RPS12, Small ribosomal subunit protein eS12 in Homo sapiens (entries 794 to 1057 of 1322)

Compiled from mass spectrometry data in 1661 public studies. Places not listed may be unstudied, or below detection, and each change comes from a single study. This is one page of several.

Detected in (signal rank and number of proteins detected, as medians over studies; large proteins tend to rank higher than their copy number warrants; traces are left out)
• urothelial cells  rank 1400 of 7500 (1 study)
• Hs68 cells  rank 560 of 1200 (1 study)
• urothelial cells (Homo sapiens with BK polyomavirus)  rank 1400 of 7500 (1 study)
• cervical squamous cell carcinoma cells  rank 1300 of 6300 (1 study)
• leukocytes  rank 490 of 880 (1 study)
• heart left ventricle  rank 1100 of 4300 (4 studies, 990 to 1200)
• anus  rank 850 of 2600 (1 study)
• ABC-1 cells  rank 980 of 3300 (1 study)
• SUIT-2.028 cells  rank 710 of 1700 (1 study)
• LM2 cells  rank 1500 of 7400 (1 study)
• platelets  rank 1000 of 3500 (3 studies, 840 to 1600)
• breast lobules  rank 520 of 900 (1 study)
• retina  rank 1100 of 4100 (2 studies, 760 to 1500)
• BT-549 cells  rank 1300 of 5900 (4 studies, 230 to 1600)
• myocardium  rank 930 of 2800 (1 study)
• skull bone marrow  rank 1200 of 4300 (1 study)
• intracellular in epithelial cells (Pseudomonas aeruginosa with Homo sapiens)  rank 1100 of 4200 (1 study)
• follicular fluid  rank 550 of 980 (1 study)
• sural nerve  rank 540 of 920 (1 study)
• cortical organoids  rank 1200 of 4800 (5 studies, 410 to 2200)
• saliva  rank 530 of 900 (3 studies, 340 to 570)
• midbrain organoids  rank 1200 of 4400 (2 studies, 1100 to 1300)
• medial ganglionic eminence  rank 490 of 760 (1 study)
• cerebral cortex  rank 1200 of 4600 (6 studies, 570 to 2200)
• epidermal keratinocytes  rank 990 of 2900 (3 studies, 170 to 1000)
• liver spheroids  rank 1100 of 3700 (2 studies, 700 to 1500)
• GSC456 glioblastoma stem cells  rank 1500 of 7000 (1 study)
• pancreatic neuroendocrine neoplasm  rank 1500 of 7000 (1 study)
• RD cells (Homo sapiens with Enterovirus A71)  rank 940 of 2600 (1 study)
• mammary epithelial and breast cancer cell lines  rank 1200 of 4300 (1 study)
• blood neutrophils  rank 1200 of 3800 (9 studies, middle half 1100 to 1400)
• brain  rank 1300 of 4700 (5 studies, 660 to 2000)
• temporal cortex  rank 1400 of 5300 (1 study)
• mitral valve  rank 830 of 1900 (2 studies, 400 to 1300)
• mature monocyte-derived dendritic cells (Homo sapiens with human herpesvirus 1)  rank 1200 of 3800 (1 study)
• HLE-B3 cells  rank 1300 of 4600 (1 study)
• Huh7 cells (Homo sapiens with MERS coronavirus)  rank 1600 of 6900 (1 study)
• pelvis bone marrow  rank 1400 of 5500 (1 study)
• renal proximal tubular epithelial cells (Homo sapiens with BK polyomavirus)  rank 1700 of 7500 (1 study)
• TIG-3 cells  rank 1600 of 6700 (1 study)
• fibroblastic foci  rank 880 of 2000 (2 studies, 480 to 1300)
• bronchoalveolar lavage fluid  rank 880 of 2000 (3 studies, 620 to 2200)
• left atrial appendage  rank 920 of 2200 (1 study)
• uterosacral ligament  rank 590 of 870 (1 study)
• amygdala  rank 830 of 1700 (1 study)
• renal proximal tubular epithelial cells  rank 1700 of 7500 (1 study)
• nasal secretions  rank 760 of 1400 (1 study)
• patient-derived tumoroids  rank 1700 of 6600 (1 study)
• glioblastoma stem cells  rank 1100 of 2900 (2 studies, 520 to 1700)
• dermal interstitial fluid  rank 740 of 1300 (1 study)
• white matter  rank 1200 of 3100 (4 studies, 970 to 1900)
• kidney tubulointerstitium  rank 1700 of 6800 (1 study)
• vertebra bone marrow  rank 1500 of 5400 (1 study)
• spleen  rank 1200 of 3200 (1 study)
• prefrontal cortex  rank 1500 of 4900 (2 studies, 800 to 2100)
• type 1 skeletal muscle fibers  rank 920 of 1900 (1 study)
• cerebellum  rank 1300 of 3700 (5 studies, 1200 to 2200)
• occipital cortex  rank 1300 of 3800 (1 study)
• HBLAK cells  rank 1100 of 2400 (1 study)
• upper respiratory tract swabs (Homo sapiens with Severe acute respiratory syndrome coronavirus 2)  rank 760 of 1200 (1 study)
• gastric tumor stroma  rank 870 of 1500 (1 study)
• bile  rank 1000 of 2000 (2 studies, 790 to 1200)
• oocytes  rank 970 of 1900 (1 study)
• RERF-LC-KJ cells  rank 1300 of 3300 (1 study)
• intermediate monocytes  rank 1400 of 4100 (1 study)
• iPSC-derived cortical neurons  rank 1700 of 5500 (2 studies, 380 to 3000)
• saliva (microbial community with Homo sapiens)  rank 760 of 1100 (1 study)
• gastric tumor tissue  rank 900 of 1500 (1 study)
• peripheral blood mononuclear cells  rank 1800 of 5900 (5 studies, 180 to 2300)
• glioblastoma tumor  rank 1400 of 3100 (1 study)
• parietal cortex  rank 1500 of 3700 (1 study)
• temporal artery  rank 1600 of 4200 (1 study)
• uterine fluid  rank 1200 of 2400 (1 study)
• medulla oblongata  rank 1400 of 2900 (1 study)
• substantia nigra  rank 1800 of 4800 (3 studies, 690 to 2500)
• CHME3 cells  rank 1600 of 3800 (1 study)
• soleus muscle  rank 1800 of 4700 (2 studies, 790 to 2800)
• Purkinje cells  rank 1600 of 3400 (1 study)
• honeycomb cyst airway  rank 1600 of 3500 (1 study)
• NCI-H929 cells  rank 2600 of 8500 (1 study)
• infrarenal aorta  rank 1400 of 2300 (1 study)
• occipital artery  rank 1800 of 4200 (1 study)
• meninges  rank 1600 of 2800 (2 studies, 1300 to 1800)
• kidney tubules  rank 2100 of 5000 (1 study)
• premotor cortex  rank 1900 of 3700 (1 study)
• dental plaque (microbial community with Homo sapiens)  rank 1600 of 2500 (1 study)
• RMG-1 cells  rank 1600 of 2500 (1 study)
• pleura  rank 2400 of 5500 (1 study)
• giant cell tumor of bone cells  rank 2700 of 7000 (1 study)
• testis  rank 2000 of 3900 (2 studies, 1100 to 2900)
• epithelium overlying fibroblastic foci  rank 1600 of 2500 (1 study)
• 3D bone model  rank 1900 of 3300 (1 study)
• small airway  rank 1700 of 2600 (1 study)
• osteosarcoma cells  rank 2800 of 7100 (1 study)
• temporal lobe  rank 2100 of 3800 (1 study)
• KM12L4a cells  rank 2600 of 5600 (1 study)
• brainstem  rank 2200 of 4000 (1 study)
• A549 cells (Homo sapiens with Influenza B virus)  rank 3300 of 5300 (1 study)
• iPSC-derived cardioids  rank 3200 of 4600 (1 study)

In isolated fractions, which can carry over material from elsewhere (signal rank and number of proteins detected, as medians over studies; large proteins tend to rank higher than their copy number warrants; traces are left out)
• HEK293 cells, Sarkosyl-soluble fraction  rank 23 of 3300 (1 study)
• HEK293 cells, extracellular vesicles  rank 13 of 770 (1 study)
• HEK293 cells, polysome fractions 9-10  rank 37 of 2900 (1 study)
• Huh7 cells, polysomes (Homo sapiens with Zika virus)  rank 22 of 960 (1 study)
• A549 cells, nucleus  rank 29 of 1500 (1 study)
• HEK293 cells, polysome fractions 11-20  rank 41 of 2300 (1 study)
• Huh7 cells, polysomes (Homo sapiens with Dengue virus)  rank 28 of 880 (1 study)
• HEK293F cells, sucrose cushion pellet  rank 46 of 2000 (1 study)
• IMR-90 cells, insoluble fraction  rank 89 of 7300 (1 study)
• umbilical vein endothelial cells, mitochondria (Homo sapiens with Acinetobacter baumannii)  rank 54 of 2600 (1 study)
• Huh7 cells, polysomes  rank 37 of 990 (1 study)
• U2OS cells, microtubule-enriched residue  rank 64 of 2800 (1 study)
• Huh7 cells, polysomes (Homo sapiens with Poliovirus)  rank 40 of 990 (1 study)
• apoptotic bodies, extracellular vesicles  rank 66 of 2200 (1 study)
• NGP cells, plasma membrane  rank 100 of 5500 (1 study)
• 16HBE14o- cells, extracellular vesicles  rank 43 of 830 (1 study)
• endothelial cells, extracellular vesicles  rank 50 of 1100 (1 study)
• HEK293F cells, microsomes  rank 92 of 3500 (1 study)
• SW1353 cells, ribosomes  rank 30 of 360 (1 study)
• MDA-MB-231 cells, cytosol  rank 110 of 4200 (1 study)
• U937 cells, culture medium  rank 79 of 2100 (1 study)
• Expi293F cells, ribosomes  rank 35 of 410 (1 study)
• engineered vascular tissue, soluble extract  rank 160 of 8100 (1 study)
• mammary epithelial cells, ribosomes  rank 53 of 880 (1 study)
• AC16 cells, extracellular vesicles  rank 82 of 2000 (1 study)
• HEK293 cells, nucleoplasm  rank 120 of 3700 (2 studies)
• HEK293F cells, cytosol  rank 110 of 2900 (1 study)
• HEK293F cells, cytoplasm  rank 160 of 5700 (1 study)
• BLaER1 cells, chromatin  rank 160 of 4800 (1 study)
• U2OS cells, mitochondria-enriched membranes  rank 150 of 3900 (1 study)
• 16HBE14o- cells, microvesicles  rank 150 of 3800 (1 study)
• 16HBE14o- cells, microvesicles (Homo sapiens with Mycobacteroides abscessus)  rank 160 of 4500 (1 study)
• HEK293 cells, cytosol  rank 140 of 3500 (1 study)
• SK-N-BE(2)-C cells, plasma membrane  rank 180 of 4900 (1 study)
• THP-1 cells, culture medium  rank 120 of 2000 (1 study)
• LoVo cells, culture medium  rank 120 of 2100 (1 study)
• COLO 205 cells, culture medium  rank 130 of 2200 (1 study)
• foreskin fibroblasts, cytoplasm  rank 210 of 5900 (1 study)
• HaCaT cells, culture medium  rank 100 of 1300 (1 study)
• OE21 cells, culture medium  rank 100 of 1200 (1 study)
• fibroblasts, mitochondria-enriched membranes  rank 160 of 3100 (1 study)
• T-47D cells, extracellular vesicles  rank 77 of 690 (1 study)
• kidney organoids, cellular fraction  rank 190 of 4100 (1 study)
• engineered vascular tissue, ECM-enriched extract (guanidine)  rank 270 of 7800 (1 study)
• NB-EBC1 cells, plasma membrane  rank 210 of 5000 (1 study)
• HT-29 cells, culture medium  rank 140 of 2200 (1 study)
• umbilical vein endothelial cells, mitochondria  rank 170 of 2900 (1 study)
• pancreatic cancer cell lines, cell surface  rank 200 of 3600 (1 study)
• PANC-1 cells, culture medium  rank 180 of 2800 (1 study)
• fibroblasts, ribosomes  rank 67 of 400 (1 study)
• neuroblastoma tumoroids, culture medium  rank 120 of 1200 (1 study)
• MIA PaCa-2 cells, culture medium  rank 170 of 2600 (2 studies, 170 to 180)
• SK-N-AS cells, plasma membrane  rank 230 of 4400 (1 study)
• fibroblasts, organelles (Homo sapiens with Murine respirovirus)  rank 300 of 6700 (1 study)
• HCT116 cells, culture medium  rank 180 of 2400 (2 studies, 160 to 200)
• RPE1 cells, DNA-protein cross-links  rank 170 of 2200 (1 study)
• MDA-MB-231 cells, nucleus  rank 250 of 4600 (1 study)
• NBL-S cells, plasma membrane  rank 270 of 4800 (1 study)
• C-33 A cells, cytoplasm  rank 190 of 2300 (1 study)
• Man-13 embryonic stem cells, culture medium  rank 190 of 2300 (1 study)
• RT4 cells, amyloid fraction  rank 140 of 1300 (1 study)
• HCT116 cells, cytoplasm  rank 210 of 3000 (2 studies, 130 to 300)
• fibroblasts, organelles  rank 330 of 6700 (1 study)
• pancreatic cancer cell lines, nucleus  rank 220 of 2800 (1 study)
• iPSC-derived cardiac fibroblast matrix, decellularized extracellular matrix  rank 310 of 5700 (1 study)
• MEG-01 cells, secretome  rank 200 of 2300 (1 study)
• iPSC-derived astrocytes, extracellular vesicles (Homo sapiens with JC polyomavirus)  rank 260 of 3600 (1 study)
• A549 cells, early endosomes (Homo sapiens with Influenza A virus)  rank 380 of 7400 (1 study)
• MCF-12F cells, mitochondria  rank 200 of 2100 (1 study)
• induced pluripotent stem cells, culture medium  rank 180 of 1600 (1 study)
• BJ fibroblasts, protein aggregates  rank 170 of 1500 (1 study)
• MIA PaCa-2 cells, membranes  rank 220 of 2300 (1 study)
• KOPN-8 cells, cell surface  rank 220 of 2100 (1 study)
• brain microvascular endothelial cells, extracellular vesicles  rank 220 of 2200 (2 studies)
• HepaRG cells, culture medium  rank 120 of 640 (1 study)
• HAP1 cells, mitochondria  rank 250 of 2700 (1 study)
• kidney organoids, extracellular matrix  rank 290 of 3500 (1 study)
• HEK293 cells, soluble fraction  rank 330 of 4300 (1 study)
• NCCIT cells, membranes  rank 290 of 3400 (1 study)
• SiHa cells, cytoplasm  rank 230 of 2200 (1 study)
• iPSC-derived astrocytes, extracellular vesicles  rank 300 of 3600 (1 study)
• breast cancer cell lines, culture medium  rank 190 of 1500 (1 study)
• SH-SY5Y cells, plasma membrane  rank 350 of 4600 (1 study)
• brain microvascular endothelial cells, culture medium  rank 210 of 1700 (1 study)
• HCT116 cells, nucleus  rank 290 of 3100 (4 studies, 170 to 750)
• T128 cells, cell surface  rank 280 of 2800 (1 study)
• LS1034 cells, culture medium  rank 400 of 5700 (1 study)
• LN-308 cells, culture medium  rank 170 of 1100 (1 study)
• EBV B lymphoblastoid cells, cell surface  rank 280 of 2700 (1 study)
• HEK293F cells, nucleus  rank 380 of 5100 (1 study)
• IMR-5 cells, plasma membrane  rank 360 of 4500 (1 study)
• pancreatic stellate cells, culture medium  rank 250 of 2100 (1 study)
• myotubes, culture medium  rank 270 of 2500 (1 study)
• HEK293 cells, chromatin  rank 370 of 4500 (1 study)
• pancreatic ductal adenocarcinoma cells, secretome  rank 310 of 3100 (1 study)
• HCT116 cells, membranes  rank 310 of 3100 (2 studies, 230 to 380)
• iPSC-derived astrocytes, culture medium  rank 310 of 3100 (1 study)
• vascular smooth muscle cells, extracellular vesicles  rank 350 of 3900 (1 study)
• BEAS-2B cells, cytoplasm  rank 340 of 3800 (1 study)
• fibroblasts, culture medium  rank 200 of 1300 (1 study)
• HepG2 cells, culture medium  rank 190 of 1100 (1 study)
• HD-MB03 cells, nucleus  rank 260 of 2200 (1 study)
• HCC4006 cells, culture medium  rank 170 of 850 (1 study)
• Caco-2 cells, culture medium  rank 260 of 2100 (2 studies, 220 to 300)
• U2OS cells, SDS-insoluble fraction  rank 180 of 1000 (1 study)
• RS4;11 cells, cell surface  rank 300 of 2600 (1 study)
• HEK293T cells, gel filtration complex fractions  rank 230 of 1500 (1 study)
• tumoroids, culture medium  rank 160 of 760 (1 study)
• BEL-1 cells, cell surface  rank 280 of 2300 (1 study)
• HIPEC cells, extracellular vesicles (Homo sapiens with Human betaherpesvirus 5)  rank 280 of 2300 (1 study)
• HIPEC cells, extracellular vesicles  rank 290 of 2200 (1 study)
• MDA-MB-231 cells, membranes  rank 400 of 4300 (1 study)
• HUVEC, extracellular vesicles (Homo sapiens with Zika virus)  rank 160 of 660 (1 study)
• IMR-90 cells, soluble fraction  rank 520 of 7100 (1 study)
• cancer-associated myofibroblasts, culture medium  rank 200 of 1000 (1 study)
• HCT116 cells, extracellular vesicles  rank 270 of 1800 (1 study)
• Huh7 cells, culture medium  rank 240 of 1400 (1 study)
• substantia nigra, neuromelanin granules  rank 260 of 1800 (1 study)
• KE-37 cells, centrosomes  rank 350 of 3000 (1 study)
• U2OS cells, nucleus  rank 310 of 2300 (2 studies, 60 to 560)
• Jurkat cells, SMA-resistant membranes  rank 250 of 1500 (1 study)
• MOLM-13 cells, mitochondria  rank 290 of 2100 (1 study)
• HT-29 cells, extracellular vesicles  rank 310 of 2300 (1 study)
• amniotic epithelial cells, culture medium  rank 190 of 890 (1 study)
• AMO-1 cells, cell surface  rank 330 of 2600 (3 studies, 270 to 600)
• HUVEC, culture medium  rank 360 of 3100 (1 study)
• SW480 cells, culture medium  rank 390 of 3700 (2 studies, 150 to 630)
• amniotic mesenchymal stem cells, culture medium  rank 200 of 970 (1 study)
• monocyte-derived macrophages, culture medium  rank 200 of 930 (1 study)
• THP-1 macrophages, culture medium  rank 230 of 1200 (2 studies, 130 to 340)
• HEK293 cells, culture medium  rank 340 of 2500 (1 study)
• dermis, salt-extractable matrix  rank 170 of 640 (1 study)
• rhabdomyosarcoma cells, membranes  rank 460 of 4500 (1 study)
• Jurkat cells, extracellular vesicles  rank 440 of 4100 (2 studies, 270 to 620)
• NCI-H358 tumoroids, extracellular matrix extract  rank 350 of 2500 (1 study)
• HT-1197 cells, amyloid fraction  rank 270 of 1500 (1 study)
• A549 cells, late endosomes (Homo sapiens with Influenza A virus)  rank 590 of 7200 (1 study)
• NALM-6 cells, SMA-resistant membranes  rank 170 of 580 (1 study)
• foreskin fibroblasts, nucleus  rank 460 of 4500 (1 study)
• retina, lysis buffer extract  rank 460 of 4400 (1 study)
• RPE1 cells, chromatin  rank 480 of 4600 (1 study)
• U2OS cells, mitochondrial membranes  rank 420 of 3600 (1 study)
• Expi293F cells, extracellular vesicles  rank 390 of 2900 (1 study)
• H1975 cells, culture medium  rank 190 of 640 (1 study)
• SHEP21N cells, membranes  rank 420 of 3200 (1 study)
• HEK293T cells, mitochondria  rank 390 of 2800 (2 studies, 390 to 400)
• HL-60 cells, SMA-resistant membranes  rank 280 of 1400 (1 study)
• induced pluripotent stem cells, mitochondria-enriched membranes  rank 430 of 3300 (1 study)
• HS-5 cells, culture medium  rank 330 of 1900 (1 study)
• cerebral cortex, microvessels  rank 600 of 6100 (1 study)
• HNSCC cell lines, culture medium  rank 420 of 3000 (1 study)
• ARH-77 cells, cell surface  rank 390 of 2500 (1 study)
• JEG-3 cells, extracellular vesicles (Homo sapiens with Zika virus)  rank 310 of 1600 (1 study)
• liver, microsomes  rank 480 of 3800 (1 study)
• HEK293 cells, mitochondria  rank 460 of 3400 (5 studies, 150 to 510)
• MHCCLM3 cells, extracellular vesicles  rank 310 of 1500 (1 study)
• circulating angiogenic cells, culture medium  rank 270 of 1100 (1 study)
• OMM2.5 cells, extracellular vesicles  rank 320 of 1600 (1 study)
• colorectal cancer organoids, culture medium  rank 500 of 3700 (1 study)
• keratinocytes, culture medium  rank 330 of 1600 (1 study)
• aorta, whole extract  rank 370 of 2000 (1 study)
• fibroblasts, mitochondria  rank 400 of 2300 (1 study)
• MM.1S cells, cell surface  rank 450 of 2900 (1 study)
• aorta, heparin cation exchange peak  rank 360 of 1900 (1 study)
• primary NK cells, extracellular vesicles  rank 350 of 1700 (1 study)